# Btnd (Biotinidase), Drosophila melanogaster

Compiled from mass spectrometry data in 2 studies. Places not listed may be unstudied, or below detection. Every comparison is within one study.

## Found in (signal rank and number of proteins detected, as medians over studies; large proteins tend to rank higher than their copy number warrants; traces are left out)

- prepupa [no. 2200 of 6900 (1 study)]
- larva [no. 2200 of 5100 (2 studies, 1900 to 2600)]

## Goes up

- fat body of third instar Drosophila melanogaster larvae | POLγ exonuclease-deficient mtDNA mutator vs tamas wild-type control | 3.3× (n=4)